**Homo sapiens FDX1 Adrenodoxin, mitochondrial [P10109] (entries 1 to 236 of 473)**

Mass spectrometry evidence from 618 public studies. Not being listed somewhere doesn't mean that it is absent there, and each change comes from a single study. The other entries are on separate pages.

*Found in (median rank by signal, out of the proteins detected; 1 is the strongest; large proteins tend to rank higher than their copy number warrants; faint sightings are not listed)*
  granulosa cells: rank 120 of 4000 (4 studies, 48 to 140)
  adrenal gland: rank 200 of 6300 (3 studies, 110 to 1000)
  chorionic villi: rank 120 of 1500 (1 study)
  adrenal medulla: rank 180 of 2400 (1 study)
  placenta: rank 200 of 1600 (3 studies, 150 to 380)
  placental villi (Homo sapiens with Zika virus): rank 450 of 3200 (1 study)
  placental villi: rank 490 of 3200 (1 study)
  jejunal enterocytes: rank 730 of 6200 (1 study)
  pheochromocytoma cells: rank 620 of 3600 (1 study)
  chorionic villus: rank 280 of 680 (1 study)
  jejunal mucosa: rank 940 of 6400 (1 study)
  AMO-1 cells: rank 780 of 3900 (2 studies, 670 to 890)
  induced hepatocytes: rank 980 of 5900 (1 study)
  monocyte-derived macrophages: rank 940 of 5000 (8 studies, middle half 660 to 1400)
  skin tumor: rank 1100 of 6500 (1 study)
  HPAF-II cells: rank 610 of 1900 (1 study)
  aortic smooth muscle cells: rank 1000 of 5300 (1 study)
  interventricular septum: rank 1100 of 5400 (1 study)
  primary hepatocytes: rank 1100 of 4900 (3 studies, 700 to 2000)
  liver spheroids: rank 940 of 3700 (2 studies, 690 to 1200)
  pericytes (Homo sapiens with Severe acute respiratory syndrome coronavirus 2): rank 1300 of 6500 (1 study)
  intestine: rank 720 of 2200 (1 study)
  colon goblet cells: rank 1300 of 6800 (1 study)
  kidney tubulointerstitium: rank 1400 of 6800 (1 study)
  LNCaP cells: rank 1400 of 6000 (5 studies, 1200 to 3500)
  T-REx-293 cells: rank 1700 of 8900 (1 study)
  lymphoma cell lines: rank 1700 of 9100 (1 study)
  pericytes (Homo sapiens with Human immunodeficiency virus 1 with Severe acute respiratory syndrome coronavirus 2): rank 1500 of 6500 (1 study)
  hepatocytes: rank 1100 of 3500 (7 studies, 690 to 1200)
  EGI-1 cells: rank 1400 of 5800 (1 study)
  HEL cells: rank 1400 of 5500 (1 study)
  BLM cells: rank 1700 of 7700 (1 study)
  HEK293 Flp-In cells: rank 1800 of 8400 (1 study)
  NCI-H1975 cells: rank 1800 of 7900 (1 study)
  liver: rank 1400 of 4900 (15 studies, middle half 910 to 2200)
  BeWo b30 cells: rank 1300 of 4000 (1 study)
  liver metastasis: rank 1700 of 7000 (1 study)
  hepatocyte spheroids: rank 1200 of 3200 (3 studies, 950 to 1400)
  NCI-H660 cells: rank 2100 of 9500 (1 study)
  pancreatic ductal adenocarcinoma xenograft (Homo sapiens with Mus musculus): rank 1100 of 2800 (1 study)
  OV231 cells: rank 1800 of 7200 (1 study)
  iPSC-derived midbrain dopaminergic neurons: rank 1800 of 6800 (2 studies, 1000 to 2600)
  myocardium: rank 1200 of 2800 (1 study)
  A431 cells: rank 2000 of 8000 (2 studies, 1400 to 2600)
  decidua: rank 980 of 1900 (1 study)
  left ventricle myocardium: rank 1200 of 2700 (2 studies, 930 to 1500)
  PANC-1 and stellate cell co-culture: rank 1100 of 2200 (1 study)
  kidney: rank 1300 of 3100 (6 studies, 930 to 2700)
  BT-549 cells: rank 2000 of 7000 (3 studies, 1900 to 3800)
  Huh7 xenograft tumor (Homo sapiens with Mus musculus): rank 1600 of 4400 (1 study)
  metastatic pancreatic ductal adenocarcinoma tumor: rank 2000 of 7000 (1 study)
  motor cortex: rank 1300 of 3000 (1 study)
  N/TERT-1 keratinocytes: rank 2000 of 6900 (1 study)
  Ewing sarcoma cells: rank 2100 of 7300 (1 study)
  Huh7 cells (Homo sapiens with Severe acute respiratory syndrome coronavirus 2): rank 1900 of 5900 (2 studies, 1300 to 2500)
  stem cell-derived islets: rank 1700 of 4700 (1 study)
  heart: rank 1600 of 4300 (2 studies, 1400 to 1900)
  macrophages: rank 1500 of 3600 (2 studies, 870 to 2100)
  prostate cancer cells: rank 2300 of 8400 (2 studies, 2100 to 2500)
  Calu-3 cells: rank 2200 of 7400 (2 studies, 1900 to 2500)
  HCT-15 cells: rank 1900 of 5900 (2 studies, 660 to 3200)
  left ventricle: rank 1800 of 5000 (5 studies, 1800 to 2500)
  valve interstitial cells: rank 2200 of 7600 (1 study)
  pancreatic neuroendocrine neoplasm: rank 2100 of 7000 (1 study)
  iPSC-derived retinal pigment epithelium: rank 2200 of 7600 (1 study)
  hepatocyte-like cells: rank 1500 of 3300 (1 study)
  293T cells: rank 2200 of 7600 (1 study)
  H1944 cells: rank 1300 of 2700 (1 study)
  iPSC-derived macrophages: rank 1600 of 3700 (3 studies, 330 to 2800)
  circulating osteoprogenitor cells: rank 1400 of 2900 (1 study)
  MCF10A cells: rank 2100 of 6800 (6 studies, 1300 to 4000)
  jejunal enteroids: rank 2100 of 6700 (1 study)
  293T cells (Homo sapiens with Severe acute respiratory syndrome coronavirus 2): rank 2300 of 7600 (1 study)
  CD4+ T cells: rank 2300 of 7700 (2 studies, 1600 to 3100)
  SCC-25 cells: rank 1500 of 3300 (1 study)
  intestinal epithelial cell monolayers: rank 2000 of 5500 (1 study)
  transplanted colon organoids: rank 1900 of 4700 (1 study)
  urine: rank 1300 of 2400 (2 studies, 940 to 1700)
  kidney cortex: rank 2200 of 6200 (1 study)
  LPS141 cells: rank 2300 of 6600 (1 study)
  glioblastoma primary cells: rank 1600 of 3200 (1 study)
  pericytes: rank 2200 of 6500 (1 study)
  SK-MEL-2 cells: rank 2300 of 6600 (1 study)
  synovial fibroblasts: rank 1800 of 4100 (2 studies, 710 to 2900)
  DLD-1 cells: rank 2600 of 8900 (3 studies, 2600 to 3300)
  SK-MEL-147 cells: rank 2500 of 8000 (1 study)
  colorectal adenoma: rank 2000 of 5200 (2 studies, 1400 to 2600)
  Flp-In 293 cells: rank 2500 of 7700 (1 study)
  lung: rank 2200 of 5800 (5 studies, 1500 to 3200)
  PEO1 cells: rank 2300 of 6300 (1 study)
  sonicate fluid: rank 1500 of 2700 (1 study)
  nasal mucosa: rank 1800 of 4000 (1 study)
  WM239A cells: rank 2400 of 7200 (1 study)
  hepatic progenitor cells: rank 1700 of 3400 (1 study)
  MCF-7 cells: rank 2400 of 6600 (14 studies, middle half 1700 to 3600)
  QBI-293 cells: rank 2500 of 7000 (1 study)
  CuFi-5 cells: rank 1800 of 3700 (1 study)
  BEAS-2B cells: rank 2200 of 5200 (2 studies, 1300 to 3000)
  HEK293 cells: rank 2500 of 6800 (34 studies, middle half 1900 to 3000)
  colon organoids: rank 2600 of 7500 (1 study)
  retinal pigment epithelium: rank 2500 of 7100 (1 study)
  lung tumor: rank 2500 of 6800 (2 studies, 2200 to 2800)
  lung adenocarcinoma cells: rank 2600 of 7100 (2 studies, 1700 to 3400)
  skeletal muscle: rank 1600 of 2700 (1 study)
  Panc-1 cells: rank 2400 of 6200 (6 studies, 1000 to 3700)
  microglia: rank 2600 of 7200 (1 study)
  right atrium: rank 2200 of 5200 (2 studies, 2200 to 2300)
  U1 cells (Homo sapiens with Human immunodeficiency virus 1): rank 2500 of 6400 (1 study)
  fibroblasts (Homo sapiens with Human betaherpesvirus 5): rank 2600 of 6900 (1 study)
  T47D cells: rank 2500 of 6400 (2 studies, 1600 to 3400)
  pancreas: rank 2500 of 6200 (3 studies, 1900 to 2900)
  HEK293A cells: rank 2100 of 4400 (1 study)
  pancreatic cancer cell lines: rank 1900 of 3500 (1 study)
  skin fibroblasts: rank 2700 of 7300 (2 studies, 2300 to 3100)
  A549 cells (Homo sapiens with Influenza A virus): rank 2900 of 8600 (3 studies, 2700 to 3600)
  intestinal organoid monolayers (Homo sapiens with microbial community): rank 2500 of 6300 (1 study)
  colorectal tumor: rank 2900 of 8000 (2 studies, 2000 to 3700)
  SK-BR-3 cells: rank 2400 of 5700 (2 studies, 1300 to 3500)
  left atrium: rank 2300 of 5300 (1 study)
  Caco-2 cells: rank 2400 of 5700 (4 studies, 2200 to 4200)
  RKO cells: rank 2700 of 7100 (4 studies, 2000 to 4300)
  soleus muscle: rank 1900 of 3600 (1 study)
  GP2d cells: rank 2600 of 6200 (1 study)
  HEK293T cells: rank 2600 of 6300 (26 studies, middle half 1800 to 3200)
  OV81.2 cells: rank 2800 of 7200 (1 study)
  KMS-34 cells: rank 2200 of 4700 (1 study)
  JeKo-1 cells: rank 2400 of 5500 (1 study)
  SiHa cells (Homo sapiens with Human papillomavirus type 16): rank 2100 of 3900 (1 study)
  Caco-2 cells (Homo sapiens with Severe acute respiratory syndrome coronavirus 2): rank 2300 of 5100 (4 studies, 2200 to 3400)
  LP-1 cells: rank 3000 of 8100 (1 study)
  occipital cortex: rank 2000 of 3800 (1 study)
  22Rv1 cells: rank 2500 of 6000 (5 studies, 1300 to 3800)
  right ventricle myocardium: rank 1700 of 2600 (1 study)
  HepaRG cells: rank 1600 of 2400 (1 study)
  Calu-3 cells (Homo sapiens with Severe acute respiratory syndrome coronavirus 2): rank 2900 of 7400 (3 studies, 1900 to 4800)
  cancer cell lines: rank 2800 of 6900 (2 studies, 2400 to 3100)
  K562 cells: rank 2800 of 6900 (16 studies, middle half 2300 to 3500)
  iPSC-derived cardiomyocytes: rank 3100 of 8500 (2 studies, 2400 to 3800)
  ovarian tumor: rank 2900 of 7300 (3 studies, 2300 to 4100)
  cholangiocytes: rank 2900 of 7500 (1 study)
  astrocytes (Homo sapiens with Human immunodeficiency virus 1 with Severe acute respiratory syndrome coronavirus 2): rank 2500 of 5600 (1 study)
  H1975 cells: rank 1900 of 3000 (1 study)
  astrocytes (Homo sapiens with Severe acute respiratory syndrome coronavirus 2): rank 2500 of 5600 (1 study)
  Ishikawa cells: rank 2100 of 3900 (1 study)
  HCT116 cells: rank 2700 of 6000 (19 studies, middle half 2200 to 3600)
  mesenchymal stem cells: rank 2700 of 6300 (1 study)
  VCaP cells: rank 2700 of 6300 (2 studies, 2100 to 3400)
  H441 cells: rank 3000 of 7600 (3 studies, 2000 to 5200)
  BT40 cells: rank 2400 of 4600 (1 study)
  HepAD38 cells: rank 2300 of 4400 (1 study)
  prostate tumor orthograft (Homo sapiens with Mus musculus): rank 1800 of 2700 (1 study)
  bone marrow plasma cells: rank 2200 of 3900 (1 study)
  PC-3 cells: rank 2900 of 6900 (7 studies, 2200 to 4000)
  OVCAR-8 cells: rank 2800 of 6300 (2 studies, 1500 to 4200)
  SNU-423 cells: rank 2900 of 6600 (1 study)
  SW480 cells: rank 3200 of 7900 (5 studies, 850 to 4400)
  HMy2.C1R cells: rank 3100 of 7700 (1 study)
  OPM-2 cells: rank 3200 of 8100 (1 study)
  HepG2 cells: rank 3000 of 7000 (14 studies, middle half 1800 to 3400)
  pleura: rank 2700 of 5500 (1 study)
  NCI-H2030 cells: rank 2800 of 6200 (1 study)
  tumor: rank 2800 of 6200 (1 study)
  U937 cells: rank 2600 of 5400 (4 studies, 2500 to 3800)
  HMC3 cells: rank 3200 of 8100 (2 studies, 2600 to 3900)
  mammary epithelial and breast cancer cell lines: rank 2400 of 4300 (1 study)
  A673 cells: rank 2900 of 6300 (1 study)
  GAMG cells: rank 3100 of 7400 (1 study)
  enteroids: rank 2900 of 6300 (1 study)
  T-ALL cells: rank 3200 of 7500 (1 study)
  monocytes: rank 2100 of 3200 (1 study)
  PSN1 cells: rank 3500 of 8900 (1 study)
  Burkitt lymphoma tumor: rank 2600 of 4900 (1 study)
  nasal epithelium ALI culture: rank 2400 of 4300 (1 study)
  nasal epithelium ALI culture (Homo sapiens with Severe acute respiratory syndrome coronavirus 2): rank 2400 of 4300 (1 study)
  NCI-H292 cells: rank 2800 of 6000 (1 study)
  MEG-01 cells: rank 3200 of 7300 (2 studies, 2700 to 3600)
  SW1463 cells: rank 3400 of 8600 (1 study)
  HSC-6 cells: rank 2100 of 3200 (1 study)
  Huh7 cells (Homo sapiens with SARS coronavirus): rank 3000 of 6500 (1 study)
  A549-ACE2 cells (Homo sapiens with Severe acute respiratory syndrome coronavirus 2): rank 2800 of 5700 (3 studies, 2600 to 3400)
  gastric cancer cell lines: rank 3200 of 7500 (1 study)
  OMM2.5 cells: rank 2200 of 3400 (1 study)
  SW620 cells: rank 3200 of 7200 (2 studies, 2900 to 3500)
  OCI-AML2 cells: rank 2700 of 5200 (2 studies, 1900 to 3500)
  RPE1 cells: rank 2700 of 5100 (2 studies, 1800 to 3600)
  OMM2.3 cells: rank 2200 of 3300 (1 study)
  U2OS cells: rank 3300 of 7500 (8 studies, middle half 2700 to 4400)
  urinary bladder: rank 2600 of 4600 (1 study)
  BE(2)-C cells: rank 3300 of 7400 (1 study)
  cardiac organoids: rank 3100 of 6600 (1 study)
  melanoma: rank 3300 of 7300 (3 studies, 2200 to 4600)
  ERα-CALUX cells: rank 2700 of 4700 (1 study)
  MM.1S cells: rank 3200 of 6800 (5 studies, 1900 to 4700)
  pluripotent stem cells: rank 2900 of 5600 (1 study)
  SEM cells: rank 3500 of 8100 (1 study)
  SK-MEL-28 cells: rank 4000 of 11000 (1 study)
  monocyte-derived mature dendritic cells: rank 2400 of 3900 (1 study)
  proximal tubular epithelial cells: rank 3100 of 6400 (1 study)
  SNU-C5 cells (Homo sapiens with Escherichia coli): rank 3800 of 9100 (1 study)
  LS1034 cells: rank 3500 of 7900 (1 study)
  T24 cells: rank 3500 of 7700 (2 studies, 3300 to 3700)
  A549 cells: rank 3400 of 7300 (15 studies, middle half 2700 to 4000)
  H4 neuroglioma cells: rank 2300 of 3500 (1 study)
  aortic valve: rank 2500 of 3800 (1 study)
  astrocytes: rank 3000 of 5600 (1 study)
  SNU-387 cells: rank 3200 of 6300 (2 studies, 2300 to 4000)
  Ramos cells: rank 3000 of 5500 (4 studies, 880 to 4000)
  breast: rank 3300 of 6600 (2 studies, 2800 to 3700)
  SNU-C5 cells: rank 3600 of 8000 (1 study)
  esophagus: rank 3100 of 6000 (1 study)
  PeTa cells: rank 2500 of 3700 (1 study)
  dermal fibroblasts: rank 3100 of 5800 (5 studies, 2900 to 3300)
  mature monocyte-derived dendritic cells (Homo sapiens with human herpesvirus 2): rank 2500 of 3800 (1 study)
  LS180 cells: rank 4300 of 11000 (1 study)
  fibroblasts: rank 3500 of 7300 (3 studies, 3300 to 3700)
  Huh7 cells (Homo sapiens with MERS coronavirus): rank 3400 of 6900 (1 study)
  keratinocytes: rank 2700 of 4500 (2 studies, 2600 to 2900)
  induced regulatory T cells: rank 2400 of 3500 (1 study)
  glioblastoma cells: rank 3800 of 8700 (2 studies, 2300 to 5400)
  mature monocyte-derived dendritic cells (Homo sapiens with human herpesvirus 1): rank 2500 of 3800 (1 study)
  RC-K8 cells: rank 3700 of 7800 (1 study)
  colon: rank 2900 of 4800 (3 studies, 2800 to 3200)
  embryoid bodies: rank 3500 of 7200 (1 study)
  A549-ACE2 cells: rank 3100 of 5700 (3 studies, 2600 to 3400)
  A2780 cells: rank 3600 of 7600 (2 studies, 3000 to 4200)
  H460 cells: rank 2900 of 4800 (2 studies, 1900 to 3900)
  A549-ACE2 cells (Homo sapiens with Severe acute respiratory syndrome-related coronavirus): rank 3200 of 5700 (1 study)
  Merkel cell carcinoma xenograft tumor (Homo sapiens with Mus musculus): rank 4300 of 11000 (1 study)
  HAP1 cells: rank 3600 of 7600 (5 studies, 2400 to 4300)
  A549 cells (Homo sapiens with Human adenovirus C serotype 5): rank 3100 of 5600 (1 study)
  LNCaP AI cells: rank 3400 of 6700 (1 study)
  KYSE-270 cells: rank 3800 of 8300 (1 study)
  Huh7 cells: rank 3600 of 7400 (9 studies, middle half 2500 to 4300)
  UM-UC-3 cells: rank 3000 of 5200 (1 study)
  Capan-2 cells: rank 3000 of 4900 (1 study)
  lung endothelial cells: rank 3900 of 8500 (1 study)